## Proteins of the membrane fraction of rat INS-1E insulinoma cells (1 to 462 of 9258)

INS-1E rat insulinoma cells, a model of pancreatic beta cells, were fractionated into cytoplasmic, membrane and nuclear fractions. This page covers the membrane fraction, which collects membrane-bound organelles such as the endoplasmic reticulum, mitochondria and insulin secretory granules. The parent study concerns TENT5-driven readenylation of insulin mRNA, which the authors link to the endoplasmic reticulum.

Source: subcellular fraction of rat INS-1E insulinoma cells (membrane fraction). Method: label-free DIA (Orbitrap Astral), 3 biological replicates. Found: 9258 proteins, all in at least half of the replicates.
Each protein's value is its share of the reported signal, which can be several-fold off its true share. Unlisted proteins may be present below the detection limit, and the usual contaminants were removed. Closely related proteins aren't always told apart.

gene,share (%)
Ins1,4
Slc25a4,1.4
Atp5f1a,1.1
Atp5f1b,1.1
Pdia3,0.95
H1-1,0.94
Eef1a1,0.88
Hspa5,0.86
Slc25a5,0.85
Hsp90b1,0.79
Sytl4,0.66
Eef1a2,0.64
Eef1a1l1,0.57
Atp5po,0.46
ENSRNOG00000070725,0.45
Tubb3,0.45
Mdh2,0.44
Pdia6,0.42
Slc25a3,0.4
Calr,0.38
Lrrc59,0.38
Cpe,0.36
Trap1,0.34
Rps16,0.34
Ins2,0.33
Rab14,0.33
Rpl18,0.32
Tubb4a,0.32
Pcsk2,0.31
Cycs,0.31
Rps13,0.31
Rps20l3,0.31
Hnrnpa0,0.31
Idh2,0.3
Tuba1c,0.29
Npm1,0.29
Tuba4a,0.29
Hspd1,0.29
Rpl27,0.29
Actbl2,0.28
Ganab,0.27
Hadh,0.27
Vdac1,0.27
Ndufa4,0.26
P4hb,0.26
Hspa9,0.26
Hnrnpk,0.26
Rpn1,0.26
Gls,0.25
Gnao1,0.24
Tubb5,0.24
Canx,0.24
Taf3,0.24
Cs,0.24
Hnrnpab,0.23
Rpl17,0.23
Rpl31,0.23
Camk2b,0.23
Ppib,0.23
Rpl23al1,0.23
Rpl14,0.22
Rps25,0.22
Hsc70-ps1,0.22
Rpl4,0.22
Atp2a2,0.21
Rpl24,0.21
Ptbp1,0.21
Rps3a,0.21
Gcn1,0.21
Rpl7,0.21
Rps9,0.21
Maob,0.21
Hnrnpd,0.21
Rps15a-ps9,0.21
Aco2,0.2
Rps24,0.2
Fau,0.2
Hspa2,0.2
Rpl22,0.19
Hspa8,0.19
Hadha,0.19
Rpl13,0.19
Sec22b,0.19
Dhrs7,0.19
H1f2,0.19
Phb2,0.18
LOC134480579,0.18
Rrbp1,0.18
Rps8,0.18
Hspe1,0.18
ENSRNOG00000067069,0.18
Got2,0.18
Hadhb,0.17
Rps4x,0.17
Atp5mk,0.17
Rpsa,0.17
Rps3,0.17
Atp5pb,0.17
Rps28,0.17
Acsl4,0.17
Hyou1,0.17
Rplp0,0.16
Stxbp1,0.16
Eef1b2,0.16
Glud1,0.16
Rpl13l1,0.16
Rps6,0.16
Rpl35,0.16
Ssr4,0.16
Hnrnpu,0.16
Rps10,0.15
Igfbp3,0.15
Rpl11,0.15
Ctsd,0.15
Rps23,0.15
Rps2-ps42,0.15
Erp29,0.15
Rps18,0.15
Vwa5b2,0.15
Nsun4,0.15
Sfpq,0.15
AABR07021573.2,0.15
Rps15a,0.15
Rpl23,0.14
Actb,0.14
Prkcsh,0.14
Rpl6,0.14
Ddost,0.14
Pi4k2a,0.14
Rpl9,0.14
Zscan12,0.14
Rab3a,0.14
Cyct,0.14
Ncl,0.14
Rtn3,0.14
Rpl27a,0.14
Rab2a,0.14
Gpd2,0.14
Rpl12,0.14
Copa,0.13
Ywhae,0.13
Ostc,0.13
Por,0.13
Rpl26,0.13
Rpn2,0.13
Pdia4,0.13
Rack1,0.13
Rps11,0.13
Rps14,0.13
Rab2b,0.13
Fn1,0.13
Lman2,0.13
Phb1,0.13
Snd1,0.13
Atp5mg,0.13
Lman1,0.13
Rab1b,0.13
Hnrnpa1,0.13
Psip1,0.13
Rps19,0.13
Eef1d,0.13
Chga,0.12
Tufm,0.12
Spcs2,0.12
Rpl10a,0.12
Rpl8,0.12
Mia3,0.12
Rpl13a,0.12
Mt-co2,0.12
Atp5pd,0.12
Fkbp2,0.12
Rps2,0.12
Rab1a,0.12
Gaa,0.12
Cltc,0.12
Arcn1,0.12
Rpl30,0.12
Vdac3,0.12
Tmed10,0.11
ENSRNOG00000063280,0.11
Rpl15l3,0.11
Rpl34,0.11
Lrpprc,0.11
Khdrbs1,0.11
Parp1,0.11
Hsp90ab1,0.11
Ddx1,0.11
Alg2,0.11
Slc25a1,0.11
Rps7,0.11
Tmed7,0.11
Rpl18a,0.11
Hnrnpa2b1,0.11
Rpl19,0.1
Rpl10-ps14,0.1
Rpl15,0.1
Suclg1,0.1
Rpl3,0.1
Gnb4,0.099
Ddx5,0.098
Sub1,0.097
Ssr3,0.096
Copb1,0.096
Slc25a11,0.095
Rpl39,0.094
Tfrc,0.093
Tram1,0.093
Nono,0.093
Prkar1a,0.092
Atp5me,0.092
Prpf19,0.092
Vdac2,0.092
Dhcr7,0.091
Ssr1,0.091
Sec11a,0.089
Atp2a3,0.089
Cct6a,0.089
U2af2,0.089
Hdlbp,0.087
Rps26,0.087
Rpl36,0.087
Uggt1,0.087
Rpl35al10,0.087
Pabpc1,0.087
Rps17,0.085
Oat,0.084
Hnrnph1,0.084
Atp5if1,0.084
Cct3,0.083
Gnb2,0.083
Mybbp1a,0.083
Vat1,0.083
Etfa,0.083
Eif4a2,0.083
Syp,0.083
Ckmt1,0.082
Rps27l,0.082
Pcbp2,0.082
Cct2,0.081
Ckap4,0.081
Pdhb,0.081
G3bp1,0.081
Map1b,0.081
Rab7a,0.08
Stt3a,0.08
Top1,0.08
Rps27a,0.079
Cct4,0.079
Ddx39b,0.079
Tmed9,0.078
Alyref,0.078
Mtch2,0.078
Dnajb11,0.078
Ufl1,0.077
Ero1b,0.077
Ctsa,0.077
Kdelr1,0.075
H2ax,0.075
Pam,0.075
Tmpo,0.075
Acaa2,0.074
Dek,0.074
Hacd3,0.074
Tmed2,0.073
Idh3a,0.073
Rtn4,0.073
Copg1,0.073
Ivd,0.073
Rpl38,0.072
Rpl29,0.072
Rtcb,0.072
LOC134483817,0.072
Atp6v0a1,0.072
Atp5f1e,0.071
Erp44,0.071
Lonp1,0.071
Arf5,0.071
Rpl21l1,0.071
Atp1a1,0.071
Chgb,0.071
Rpl10,0.071
Tm9sf3,0.07
Eif2s2,0.07
C1qbp,0.07
Eif4a3,0.069
Rpl30l1,0.069
Tcp1,0.069
Copz1,0.069
Poglut3,0.069
Pcbp3,0.069
Rpl5,0.069
Rap1b,0.069
Abcb7,0.068
Tor1a,0.067
Pgrmc1,0.067
Pa2g4,0.066
Rab3c,0.066
Nipa1,0.065
Cisd1,0.065
Surf4,0.064
Rpl32l1,0.064
Cct5,0.063
Serbp1,0.063
Ugt8,0.063
Slc2a2,0.063
Copb2,0.063
Rps5,0.063
Ewsr1,0.063
Sod2,0.062
Nucb2,0.062
Rps12l11,0.062
Cmas,0.061
Dnmt1,0.061
Rab3d,0.061
Micos13,0.061
Tmem109,0.061
A0ABK0LRD2,0.06
Eif2s1,0.06
Mtcl3,0.06
Atm,0.06
Vcp,0.06
Top2a,0.059
Cct8,0.059
Atp5mpl,0.059
Ggt7,0.059
Timm50,0.059
Rbm3,0.059
Taf15,0.058
Vapb,0.058
Rpl37a,0.058
Rpl36a,0.058
Idh3B,0.057
Atp1b1,0.057
Hsd17b12,0.057
Pacc1,0.057
Gtf3c5,0.057
Pdha1,0.057
Naca,0.056
Fat1,0.056
Faf2,0.056
Caprin1,0.056
Tardbp,0.056
Rpl28l4,0.055
Rps29,0.055
Shmt2,0.055
Cdipt,0.055
Ak2,0.055
Bdh1,0.055
Me2,0.055
Tubb6,0.054
Slc25a10,0.054
Letm1,0.054
Pcyox1,0.054
Tmem33,0.053
Cyb5r3,0.053
Oxct1,0.053
Mogs,0.053
Spcs1,0.052
Dcx,0.052
Suclg2,0.052
Clpx,0.052
Wif1,0.052
Nup155,0.052
Tmco1,0.051
Uba52,0.051
U2af1,0.051
Cct7,0.051
Ergic1,0.051
Ptrh2,0.051
Ranbp6,0.051
Syncrip,0.051
Idh3g,0.051
Nme2,0.05
Srp72,0.05
Nsf,0.05
Ndufa8,0.05
Rab18,0.049
Mgst1,0.049
Sec61b,0.049
Cnot1,0.049
Nmt1,0.049
Sec11c,0.049
Nudt21,0.049
Ogdh,0.049
Atl3,0.049
Cdk1,0.048
Vps35,0.048
Pld3,0.048
Rps2-ps44,0.048
Epb41l2,0.048
Tmx4,0.048
Rps15,0.048
Cpt2,0.047
Dnajc3,0.047
Arl8b,0.047
Aldh18a1,0.047
Eif2s3,0.047
Ero1a,0.047
Atp5f1d,0.047
Manf,0.047
Golgb1,0.047
Hsd17b4,0.046
Itln1,0.046
Fh,0.046
Gnai2,0.046
Glg1,0.046
Papolg,0.046
Uqcrc2,0.046
Ybx1,0.046
Gba1,0.046
Prdx4,0.045
Erlin2,0.045
Rps21,0.045
Numa1,0.045
Rplp1,0.045
Immt,0.045
Srp54,0.045
Ap2m1,0.045
Faah,0.045
Rbbp7,0.045
Tm9sf2,0.044
Trim28,0.044
Sec61a1,0.044
A0ABK0L4T4,0.044
Tecr,0.044
Tmt1a,0.044
Tpp1,0.044
Sf3b1,0.044
Dad1,0.044
Ddr1,0.044
Top2b,0.044
Txndc5,0.043
Eif3a,0.043
Gls2,0.043
Hsd17b10,0.043
Nnt,0.043
Aldh7a1,0.043
Gnaq,0.043
Cox4i1,0.043
Helz,0.043
Ddx21,0.043
Rpl22l2,0.043
Atp13a1,0.043
Tmx3,0.043
Acsl1,0.042
Hnrnpf,0.042
Ybx2,0.042
Gcc2,0.042
Eif3c,0.042
Rbm39,0.041
Vrk1,0.041
Hdac1,0.041
Maoa,0.041
Ssrp1,0.041
Mtdh,0.041
Bub3,0.041
Hnrnpm,0.041
Ptprn2,0.041
Atp6v0c,0.041
Npc1,0.04
Slc25a13,0.04
Pc,0.04

Insulin-1 leads the list, joined by insulin-2 and the granule processing enzymes carboxypeptidase E and prohormone convertase 2, reflecting secretory granules in this fraction. ER chaperones (BiP, endoplasmin, protein disulfide isomerases, calreticulin) and mitochondrial ATP synthase and ADP/ATP translocases are also prominent, so this is a mixed organelle fraction rather than plasma membrane alone. Linker histone and ribosomal proteins indicate some carryover of chromatin and ER-bound ribosomes.